# Copper exposure for four days versus untreated Cupriavidus metallidurans CH34 in mineral water

Cupriavidus metallidurans CH34 cells held in filtered mineral water were exposed to low copper or left untreated for four days. Sublethal copper first makes these cells viable but nonculturable. They later resuscitate spontaneously, and this resuscitation depends on the metal resistance genes carried on the strain's megaplasmids.

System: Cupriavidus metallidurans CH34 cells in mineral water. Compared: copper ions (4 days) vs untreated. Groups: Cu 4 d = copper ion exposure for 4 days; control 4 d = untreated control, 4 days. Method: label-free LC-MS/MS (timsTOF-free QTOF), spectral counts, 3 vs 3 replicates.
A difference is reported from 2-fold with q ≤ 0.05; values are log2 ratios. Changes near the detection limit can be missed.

Of 2428 proteins tested, 222 were higher and 136 lower in “Cu 4 d” than in “control 4 d”.

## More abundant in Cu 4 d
  Rmet_0802, Putative ABC-type transporter glycine betaine/L-proline transporter, ATPase subunit, ATPase component: QAT family	+5.8
  ggt, Glutathione hydrolase proenzyme	+5.4
  ompP2, Outer membrane protein (Porin involved in diffusion of small hydrophilic molecules)	+5.3
  oxc, Thiamine pyrophosphate enzyme-like TPP binding region	+4.9
  phaP, Phasin (PHA-granule associated protein)	+4.5
  Rmet_4362, ATP-grasp domain-containing protein	+4.4
  Rmet_6080, Uncharacterized protein	+4.2
  cbiA, Cobyrinic acid a,c-diamide synthase	+4.1
  Rmet_4840, Putative ABC transporter, periplasmic binding component involved in Fe3+ transport	+4.1
  Rmet_2155, Cytochrome c family protein	+4.1
  gstF, Glutathione s-transferase transmembrane protein	+3.9
  Rmet_5788, DSBA oxidoreductase	+3.9
  pilB, Type IV pilus assembly protein PilB	+3.9
  pilU, PilU, Type IV pilus twitching motility protein	+3.8
  dnaB, Replicative DNA helicase	+3.8
  Rmet_4872, BON domain-containing protein	+3.7
  Rmet_5989, Cytochrome c, mono-and diheme variants	+3.6
  Rmet_0109, 2-hydroxychromene-2-carboxylate isomerase	+3.6
  bioB, Biotin synthase	+3.5
  Rmet_1150, TRAP dicarboxylate transporter, DctP subunit	+3.4
  Rmet_4574, Acyl-CoA dehydrogenase protein	+3.4
  aldB, Aldehyde dehydrogenase 2 (ACDH-II)	+3.4
  ispG, 4-hydroxy-3-methylbut-2-en-1-yl diphosphate synthase (flavodoxin)	+3.3
  ftsZ, Cell division protein FtsZ	+3.3
  Rmet_0853, Serine/threonine protein phosphatase	+3.3
  rpoS, RNA polymerase sigma factor RpoS	+3.2
  metE, 5-methyltetrahydropteroyltriglutamate--homocysteine methyltransferase	+3.2
  catA, Catechol 1,2-dioxygenase	+3.2
  Rmet_1851, Short-chain dehydrogenase/reductase SDR	+3.1
  pilM, Type IV pilus assembly protein PilM	+3.1
  Rmet_1575, Putative transporter fused subunits of ABC superfamily: ATP-binding components	+3.1
  thyA, Thymidylate synthase	+3.0
  pilC, Type IV pilus assembly protein PilC	+3.0
  era, GTPase Era	+2.9
  silB, SilB,Silver efflux protein, MFP component of the three components proton antiporter metal efflux system	+2.9
  Rmet_0121, Beta-lactamase-like protein	+2.9
  copI, Blue (Type 1) copper domain protein, CopI putative oxido-reductase protein involved in Cu(II)/Cu(I) resistance	+2.9
  uspA4, Universal stress protein, UspA family	+2.9
  silA, SilA, pump of the three components proton antiporter cation efflux system involved in silver, copper resistance	+2.9
  copA1, CopA multi-Cu(II) oxidase involved in Cu(II)/Cu(I) resistance	+2.8
  Rmet_5578, PepSY domain-containing protein	+2.8
  cfa, Cyclopropane-fatty-acyl-phospholipid synthase	+2.7
  Rmet_5432, Acetyl-CoA acetyltransferase	+2.7
  cbbJ1, Triosephosphate isomerase	+2.7
  Rmet_2547, 2OG-FeII_Oxy_3 domain-containing protein	+2.6
  Rmet_5308, zf-TFIIB domain-containing protein	+2.6
  Rmet_3368, N-acetyltransferase domain-containing protein	+2.6
  yjgP, Lipopolysaccharide export system permease protein LptF	+2.6
  Rmet_3906, SpoVR family protein	+2.6
  cysN, Sulfate adenylyltransferase	+2.6
  clpA, ATPase and specificity subunit of ClpA-ClpP ATP-dependent serine protease, chaperone activity	+2.6
  ftsK, DNA segregation ATPase ftsk/spoIIIE protein	+2.6
  gabD, Succinate-semialdehyde dehydrogenase	+2.5
  Rmet_6076, Uncharacterized protein	+2.5
  Rmet_3470, Enoyl-CoA hydratase/isomerase	+2.5
  dnaG, DNA primase	+2.5
  Rmet_0465, DNA-binding response regulator in two-component regulatory system with Rmet_0464	+2.4
  pckG, Phosphoenolpyruvate carboxykinase	+2.4
  acnB, Aconitate hydratase B	+2.4
  Rmet_0564, DUF3141 domain-containing protein	+2.4
  rpsS, Small ribosomal subunit protein uS19	+2.3
  gloB, Hydroxyacylglutathione hydrolase	+2.3
  arcB, Predicted ornithine cyclodeaminase	+2.3
  serC, Phosphoserine aminotransferase	+2.3
  Rmet_3208, Putative saccharopine dehydrogenase (NADP+,L-glutamate-forming)	+2.3
  Rmet_4196, 2-hydroxychromene-2-carboxylate isomerase	+2.2
  gph, Phosphoglycolate phosphatase	+2.2
  rpoZ, DNA-directed RNA polymerase subunit omega	+2.2
  Rmet_2668, AAA domain-containing protein	+2.2
  rplK, Large ribosomal subunit protein uL11	+2.2
  Rmet_5433, Short-chain alcohol dehydrogenase/3-hydroxy-2-methylbutyryl-CoA dehydrogenase	+2.2
  rimO, Ribosomal protein uS12 methylthiotransferase RimO	+2.1
  ffh, Signal recognition particle protein	+2.1
  aptA, Beta-alanine-pyruvate aminotransferase	+2.1
  Rmet_2452, Ferredoxin--NADP reductase 2	+2.1
  Rmet_2119, NADPH:quinone oxidoreductase	+2.1
  narG, Nitrate reductase (quinone)	+2.1
  rpsN, Small ribosomal subunit protein uS14	+2.1
  rplE, Large ribosomal subunit protein uL5	+2.0
  rpsM, Small ribosomal subunit protein uS13	+2.0
  phnW, 2-aminoethylphosphonate--pyruvate transaminase	+2.0
  Rmet_0947, Putative acyl dehydratase with a MaoC-like domain	+2.0
  Rmet_0176, Soluble lytic murein transglycosylase	+2.0
  rplW, Large ribosomal subunit protein uL23	+1.9
  Rmet_4745, Short-chain dehydrogenase/reductase SDR	+1.9
  ydhD, Glutaredoxin	+1.9
  rpsD, Small ribosomal subunit protein uS4	+1.9
  Rmet_3665, M20_dimer domain-containing protein	+1.9
  bhmT, Homocysteine S-methyltransferase	+1.9
  copB1, CopB outer membrane protein involved in Cu(II)/Cu(I) resistance	+1.9
  Rmet_5797, Sensor protein QseC	+1.9
  fadA, Acetyl-CoA C-acyltransferase	+1.8
  Rmet_3283, ResB-like cytochrome c maturation protein	+1.8
  Rmet_2124, Hydroxymethylglutaryl-CoA lyase	+1.8
  Rmet_0386, 3-hydroxyacyl-CoA dehydrogenase	+1.8
  katA, Catalase	+1.8
  accA, Acetyl-coenzyme A carboxylase carboxyl transferase subunit alpha	+1.8
  rpsR, Small ribosomal subunit protein bS18	+1.8
  rpmB, Large ribosomal subunit protein bL28	+1.8
  hypF2, Carbamoyltransferase HypF	+1.8
  rpsA, 30S ribosomal protein S1	+1.8
  Rmet_2966, Response regulator containing an atypical phosphorylation pocket	+1.8
  rplV, Large ribosomal subunit protein uL22	+1.8
  rplT, Large ribosomal subunit protein bL20	+1.8
  rplI, Large ribosomal subunit protein bL9	+1.8
  rplD, Large ribosomal subunit protein uL4	+1.7
  pilA, Type IV pilus structural subunit PilA	+1.7
  hypB1, HypB1 GTP hydrolase involved in nickel liganding into hydrogenases (CMGI-2)	+1.7
  fbp2, Fructose-1,6-bisphosphatase class 1 2	+1.7
  metK, S-adenosylmethionine synthase	+1.6
  rplM, Large ribosomal subunit protein uL13	+1.6
  Rmet_1570, DUF1993 domain-containing protein	+1.6
  minE, Cell division topological specificity factor	+1.6
  leuC, 3-isopropylmalate dehydratase large subunit	+1.6
  rpmA, Large ribosomal subunit protein bL27	+1.6
  rpsO, Small ribosomal subunit protein uS15	+1.6
  icmF, Fused isobutyryl-CoA mutase	+1.6
  rnk, Regulator of nucleoside diphosphate kinase	+1.6
  rplQ, Large ribosomal subunit protein bL17	+1.6
  rpsG, Small ribosomal subunit protein uS7	+1.6
  glmU, Bifunctional protein GlmU	+1.6
  rplS, Large ribosomal subunit protein bL19	+1.6
  Rmet_1452, Putative phosphoenolpyruvate synthase regulatory protein	+1.6
  dsbD, Thiol:disulfide interchange protein DsbD	+1.5
  rplF, Large ribosomal subunit protein uL6	+1.5
  rpsJ, Small ribosomal subunit protein uS10	+1.5
  der, GTPase Der	+1.5
  murA, UDP-N-acetylglucosamine 1-carboxyvinyltransferase	+1.5
  gst, Glutathione S-transferase enzyme with thioredoxin-like domain protein	+1.5
  rpsI, Small ribosomal subunit protein uS9	+1.5
  cbbT1, Transketolase	+1.5
  Rmet_0372, Import inner membrane translocase, subunit Tim44	+1.5
  nrdJ, Vitamin B12-dependent ribonucleotide reductase	+1.4
  rpsT, Small ribosomal subunit protein bS20	+1.4
  rpsL, Small ribosomal subunit protein uS12	+1.4
  nirS, Nitrite reductase (Cytochrome cd1) (Cytochrome oxidase) (Hydroxylamine reductase)	+1.4
  pgk1, Phosphoglycerate kinase	+1.4
  edd, Phosphogluconate dehydratase	+1.4
  Rmet_3905, UPF0229 protein Rmet_3905	+1.4
  Rmet_3902, Putative short-chain dehydrogenase	+1.3
  rplO, Large ribosomal subunit protein uL15	+1.3
  rpsC, Small ribosomal subunit protein uS3	+1.3
  rpsF, Small ribosomal subunit protein bS6	+1.3
  rplN, Large ribosomal subunit protein uL14	+1.3
  copC1, CopC Copper resistance protein, ''E set domains'' superfamily CopC Cu(II) binding protein	+1.3
  Rmet_0192, Putative type-4 fimbrial biogenesis pilY1-related protein	+1.3
  rpsH, Small ribosomal subunit protein uS8	+1.3
  Rmet_5124, Phasin domain-containing protein	+1.3
  rpsB, Small ribosomal subunit protein uS2	+1.3
  rplX, Large ribosomal subunit protein uL24	+1.3
  rplB, Large ribosomal subunit protein uL2	+1.3
  bioA, Adenosylmethionine-8-amino-7-oxononanoate aminotransferase	+1.2
  rpsE, Small ribosomal subunit protein uS5	+1.2
  gdhA, Glutamate dehydrogenase	+1.2
  parB, Exonuclease involved in chromosome partitioning ParB	+1.2
  Rmet_1047, CP_ATPgrasp_1 domain-containing protein	+1.2
  cbbG1, Glyceraldehyde-3-phosphate dehydrogenase	+1.2
  Rmet_0758, Alkylhydroperoxidase AhpD core:Uncharacterized peroxidase-related protein	+1.2
  rpsU1, Small ribosomal subunit protein bS21A	+1.2
  rpsQ, Small ribosomal subunit protein uS17	+1.2
  parC, DNA topoisomerase 4 subunit A	+1.2
  accD, Acetyl-coenzyme A carboxylase carboxyl transferase subunit beta	+1.2
  Rmet_2830, AAA_23 domain-containing protein	+1.2
  puuC, Gamma-Glu-gamma-aminobutyraldehyde dehydrogenase, NAD(P)H-dependent	+1.2
  htpX, Protease HtpX homolog	+1.2
  rplA, Large ribosomal subunit protein uL1	+1.2
  hslU, ATP-dependent protease ATPase subunit HslU	+1.2
  suhB, Inositol-1-monophosphatase	+1.2
  Rmet_0385, Acyl-CoA dehydrogenase	+1.2
  rplY, Large ribosomal subunit protein bL25	+1.1
  gltD, Glutamate synthase, 4Fe-4S protein, small subunit	+1.1
  Rmet_0545, Alcohol dehydrogenase, zinc-containing	+1.1
  ppiD, Peptidyl-prolyl cis-trans isomerase	+1.1
  Rmet_3485, Putative glutamate--cysteine ligase 2	+1.1
  matB, Acyl-CoA synthetase (AMP-forming)/AMP-acid ligase II	+1.1
  rpoC, DNA-directed RNA polymerase subunit beta'	+1.1
  ftsH, ATP-dependent zinc metalloprotease FtsH	+1.1
  rfaE, Fused heptose 7-phosphate kinase heptose 1-phosphate adenyltransferase	+1.0
  hisC, Histidinol-phosphate aminotransferase	+1.0
  phoB, Phosphate regulon transcriptional regulatory protein PhoB	+1.0
  Rmet_5786, Beta-lactamase family protein	+1.0
  clpX, ATP-dependent Clp protease ATP-binding subunit ClpX	+1.0

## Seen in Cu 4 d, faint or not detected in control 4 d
  pilJ, Type IV pilus transmembrane protein PilJ	3/3 replicates
  aceA, Isocitrase	3/3 replicates
  pilL2, Histidine kinase	3/3 replicates
  czcE, CzcE, involved in Cd(II), Zn(II), Co(II) resistance	3/3 replicates
  hypD2, Hydrogenase maturation factor	3/3 replicates
  thiC, Phosphomethylpyrimidine synthase	3/3 replicates
  copH, CopH involved in Cu(II)/Cu(I) resistance (CzcE-like protein) up with Mn	3/3 replicates
  rpoX, Sigma 54 modulation protein, ribosome-associated	3/3 replicates
  copK, Copper resistance protein K	3/3 replicates
  Rmet_4575, Acyl-CoA dehydrogenase-like protein	3/3 replicates
  Rmet_0077, Ferritin-like domain-containing protein	3/3 replicates
  Rmet_1644, Metallo-beta-lactamase-like protein	3/3 replicates
  Rmet_3153, ABC-type branched-chain amino acid transport system, periplasmic component	3/3 replicates
  gstN, Glutathione s-transferase protein	3/3 replicates
  hoxX, Hydrogenase maturation factor hoxX	3/3 replicates
  hoxW, ((NiFe) hydrogenase C-terminal protease)	3/3 replicates
  acxA, Acetone carboxylase beta subunit	3/3 replicates
  agrR, DNA-binding response regulator in two-component regulatory system with AgrS	3/3 replicates
  phaC3, Poly-beta-hydroxybutyrate (PHB) polymerase / polyhydroxyalkanoic acid (PHA) synthase	3/3 replicates
  phaZ1, Intracellular poly(3-hydroxybutyrate) depolymerase	3/3 replicates
  yhgF, Putative RNA-binding transcription accessory protein	3/3 replicates
  pilH, Type IV pilus response regulator PilH	3/3 replicates
  rpmJ, Large ribosomal subunit protein bL36	3/3 replicates
  hmyB, Heavy metal cation tricomponent efflux, membrane fusion protein HmyB (CzcB-like)	3/3 replicates
  phnD, Phosphonate/organophosphate ester transporter subunit periplasmic binding component of ABC superfamily	3/3 replicates
  Rmet_3896, Thiamine pyrophosphate(TPP)-requiring enzyme	3/3 replicates
  hmzS, Putative Signal transduction histidine kinase	3/3 replicates
  infA1, Translation initiation factor IF-1 1	3/3 replicates
  Rmet_0801, Putative glycine betaine/carnitine/choline ABC transporter, permease component: QAT family	3/3 replicates
  Rmet_0294, Putative GTPase	3/3 replicates
  Rmet_5877, Putative branched-chain amino acid ABC transporter, periplasmic component	3/3 replicates
  Rmet_6262, Alpha/beta hydrolase	3/3 replicates
  Rmet_2161, Piwi domain-containing protein	3/3 replicates
  Rmet_5337, Putative lipoprotein	3/3 replicates
  Rmet_0952, ABC-type transporter with twin-arginine translocation pathway signal, periplasmic component: HAAT family	3/3 replicates
  hmzR, Two component heavy metal response transcriptional DNA binding regulator, winged helix family	3/3 replicates
  Rmet_2727, Putative glycosyl transferase, group 1	3/3 replicates
  Rmet_2815, DUF934 domain-containing protein	3/3 replicates
  rpmC, Large ribosomal subunit protein uL29	3/3 replicates
  Rmet_3062, Thioredoxin-like protein	3/3 replicates

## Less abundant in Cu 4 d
  soxZ, Sulfur oxidation protein (SoxZ)	-4.7
  Rmet_2691, AB hydrolase-1 domain-containing protein	-4.2
  sco2, Cytochrome oxidase assembly protein, Sco1/SenC family	-3.9
  Rmet_0214, Long-chain-fatty-acid--CoA ligase (Long-chain acyl-CoA synthetase)	-3.6
  Rmet_3471, Uncharacterized protein	-3.5
  Rmet_5012, Cupin_2 domain-containing protein	-3.5
  ampC, Beta-lactamase	-3.4
  Rmet_3513, ABC-type transporter, periplasmic component	-3.4
  Rmet_0137, Copper chaperone PCu(A)C	-3.3
  Rmet_5780, VIT family protein	-3.3
  Rmet_5405, DUF2092 domain-containing protein	-3.3
  Rmet_5000, DUF1254 domain-containing protein	-3.1
  Rmet_4935, Putative H-NS histon-like DNA-binding protein	-3.1
  Rmet_1868, Peptidyl-prolyl cis-trans isomerase	-2.9
  Rmet_0596, Putative transmembrane transcriptional regulator (Anti-sigma factor)	-2.9
  Rmet_1696, DUF2950 domain-containing protein	-2.9
  macA, Maleylacetate reductase	-2.8
  Rmet_1706, Surface antigen domain-containing protein	-2.8
  coxS, Putative carbon monoxide dehydrogenase, 2Fe-2S iron-sulfur small subunit	-2.8
  arp3, Ankyrin repeat protein (ANK)	-2.7
  Rmet_1709, AI-2E family transporter	-2.7
  Rmet_3219, Carbohydrate-binding family V/XII	-2.6
  Rmet_1418, Regulator RcnB of Ni and Co efflux	-2.6
  ttg2, Putative toluene tolerance family protein	-2.5
  Rmet_1640, ABC-type transporter, periplasmic component possible urea/short-chain amide ABC transporter up with Au	-2.5
  rhsA, Rhs-related transmembrane protein	-2.5
  Rmet_3207, Aldehyde dehydrogenase (NAD(+))	-2.4
  Rmet_5070, O-methyltransferase, family 2	-2.4
  lapB, Lipopolysaccharide assembly protein B	-2.4
  Rmet_3453, Metalloprotease	-2.4
  gdhB, Glutamate dehydrogenase	-2.3
  cobU, Bifunctional adenosylcobalamin biosynthesis protein	-2.3
  Rmet_1704, Gly-zipper_YMGG domain-containing protein	-2.3
  Rmet_4756, 17kDa_Anti_2 domain-containing protein	-2.3
  Rmet_0690, Putative amino-acid-binding periplasmic abc transporter protein	-2.3
  Rmet_4782, Putative aldo/keto reductase, oxydireductase	-2.3
  lptA, Lipopolysaccharide export system protein LptA	-2.3
  Rmet_4747, CREA signal peptide protein	-2.3
  Rmet_4957, AB hydrolase-1 domain-containing protein	-2.3
  Rmet_0218, ABC-type transporter, periplasmic component: HAAT family	-2.2
  Rmet_5664, DUF3761 domain-containing protein	-2.2
  Rmet_4006, Uncharacterized protein	-2.2
  Rmet_1777, Putative Na/Pi cotransporter II-related	-2.2
  corC, Magnesium and cobalt efflux protein CorC	-2.2
  Rmet_1971, Uncharacterized protein	-2.2
  Rmet_4870, Glutamate carboxypeptidase, metallopeptidase	-2.1
  Rmet_5354, DUF3300 domain-containing protein	-2.1
  Rmet_5623, Peptidyl-prolyl cis-trans isomerase	-2.1
  Rmet_3976, ABC-type branched-chain amino acid transport systems, livK-like periplasmic component	-2.1
  Rmet_4688, Uncharacterized protein	-2.1
  Rmet_0698, Putative hemolysin-related protein	-2.1
  Rmet_3730, FUSC family protein	-2.0
  metQ, DL-methionine transporter subunit periplasmic-binding component of ABC superfamily	-1.9
  Rmet_0267, SURF1-like protein	-1.9
  Rmet_1595, DUF4136 domain-containing protein	-1.9
  putA, Bifunctional protein PutA	-1.8
  grpE, Protein GrpE	-1.8
  Rmet_4847, Putative transporter, YidE/YbjL duplication	-1.8
  Rmet_4572, Putative GTP cyclohydrolase II	-1.8
  Rmet_4200, Lipoprotein	-1.8
  yidC, Membrane protein insertase YidC	-1.8
  Rmet_0338, Beta-lactamase-like protein	-1.8
  glnG, DNA-binding transcriptional regulator NtrC	-1.7
  ymdC, Putative hydrolase	-1.7
  Rmet_0687, Probable lipoprotein transmembrane putative exported protein	-1.6
  Rmet_4945, PRC domain-containing protein	-1.6
  Rmet_5352, Uncharacterized protein	-1.6
  yggG, Peptidase M48, Ste24p	-1.6
  livK1, Leucine/isoleucine/valine transporter subunit, periplasmic-binding component of ABC superfamily	-1.6
  soxA, SoxAX cytochrome complex subunit A	-1.5
  Rmet_2248, Uncharacterized protein	-1.5
  dsbA, Thiol:disulfide interchange protein	-1.5
  betA2, Choline dehydrogenase, a flavoprotein	-1.5
  Rmet_1183, Conserved hypothetical signal peptide protein	-1.5
  pdhA, Pyruvate dehydrogenase E1 component subunit alpha	-1.5
  Rmet_6090, Histone-like bacterial DNA-binding protein (Bph2)	-1.5
  Rmet_1600, NAD(P)/FAD-dependent oxidoreductase	-1.5
  Rmet_0894, Transcriptional regulator, LysR-family	-1.5
  Rmet_3561, DUF4390 domain-containing protein	-1.5
  Rmet_2540, ABC-type transporter, periplasmic component, probable glutamate and aspartate transporter	-1.5
  nirN, Nitrite reductase (NO-forming)	-1.4
  glpQ, Putative glycerophosphoryl diester phosphodiesterase, periplasmic protein	-1.4
  Rmet_2820, ABC-type transporter, periplasmic component: HAAT family	-1.4
  Rmet_3946, DUF3300 domain-containing protein	-1.4
  Rmet_2713, Putative heat shock protein (HslJ-like)	-1.4
  pal, Peptidoglycan-associated protein	-1.4
  Rmet_0005, Putative metal-dependent amidohydrolase (TAT secreted)	-1.4
  Rmet_3380, Ca2+ sensor (EF-Hand superfamily)	-1.4
  ttg2D, ABC-type transporter, auxilary periplasmic component involved in toluene tolerance	-1.4
  pyrR, Bifunctional protein: pyrimidine operon regulatory protein/uracil phosphoribosyltransferase (UPRTase)	-1.4
  Rmet_1705, DUF5666 domain-containing protein	-1.4
  fdhA, Formate dehydrogenase alpha subunit (Fe4S4 domain)	-1.3
  Rmet_4890, M20_dimer domain-containing protein	-1.3
  Rmet_1209, ABC transporter-related protein	-1.3
  ubiH, 2-octaprenyl-6-methoxyphenol hydroxylase, FAD/NAD(P)-binding protein	-1.3
  Rmet_2243, Uncharacterized protein	-1.3
  lolA, Outer-membrane lipoprotein carrier protein	-1.3
  Rmet_1707, PPK2 domain-containing protein	-1.3
  yceI, Polyprenyl-pyrophosphate binding protein	-1.3
  soxY, Sulfur oxidation protein (SoxY)	-1.2
  Rmet_3951, DUF748 domain-containing protein	-1.2
  Rmet_2985, Putative barstar (Ribonuclease inhibitor)	-1.2
  ppiA, Peptidyl-prolyl cis-trans isomerase	-1.2
  dat, D-amino-acid transaminase, aminotransferase class IV ( D-alanine transaminase)	-1.2
  Rmet_1695, DUF3300 domain-containing protein	-1.2
  Rmet_4898, Putative patatin-like phospholipase	-1.2
  atpH, ATP synthase subunit delta	-1.2
  Rmet_3284, Cytochrome c4	-1.2
  ptxB, Phosphite transport system-binding protein ptxB	-1.2
  patR, Transcriptional regulatory protein with helix-turn-helix motif, Fis-type (Belongs to CMGI-2)	-1.2
  Rmet_0920, ABC-type transporter, periplasmic component: HAAT family	-1.2
  Rmet_5584, Transmembrane protein	-1.1
  soxX, Sulfur oxidation protein (SoxX)	-1.1
  coxL, Putative carbon-monoxide dehydrogenase, large subunt	-1.1
  Rmet_1207, 4Fe-4S ferredoxin, iron-sulfur binding protein	-1.1
  Rmet_5558, Histone-like DNA-binding protein	-1.1
  hemH, Ferrochelatase	-1.1
  dac, Serine-type D-Ala-D-Ala carboxypeptidase	-1.0
  sodC, Superoxide dismutase	-1.0
  Rmet_2122, ABC-type transporter, periplasmic component	-1.0
  Rmet_3488, ABC-type transporter, periplasmic component (Branched-chain amino acid transport)	-1.0
  napA, Periplasmic nitrate reductase	-1.0
  Rmet_0079, Uncharacterized protein	-1.0

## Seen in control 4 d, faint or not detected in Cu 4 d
  Rmet_0980, Lipoprotein transmembrane	3/3 replicates
  Rmet_2016, Uncharacterized protein	3/3 replicates
  paaK, Phenylacetate--CoA ligase	3/3 replicates
  Rmet_0147, Peptidase family M48	3/3 replicates
  Rmet_5933, DUF3047 domain-containing protein	3/3 replicates
  Rmet_3424, Cytochrome c551/c552 h16_A3570	3/3 replicates
  Rmet_5062, Hydroxyquinol 1,2-dioxygenase	3/3 replicates
  Rmet_5406, Uncharacterized protein	3/3 replicates
  mmfD, Secreted protein (Tn6048)	3/3 replicates
  Rmet_5355, DUF2950 domain-containing protein	3/3 replicates
  livF8, Leucine/isoleucine/valine transporter subunit, ATP-binding component of ABC superfamily	3/3 replicates
  Rmet_0099, Dehydrogenase/reductase oxidoreductase protein	3/3 replicates
  dctB, Histidine kinase	3/3 replicates

Copper-exposed cells show the stationary-phase sigma factor RpoS raised, along with glutathione S-transferases, FtsZ and DnaB. Isocitrate lyase and the copper-resistance proteins CopK, CopH, CzcE and HmyB are detected only with copper. Among proteins quantified in both conditions and lower with copper, the sulfur oxidation protein SoxZ shows the largest fold decrease; the PCu(A)C copper chaperone Rmet_0137 is also reduced.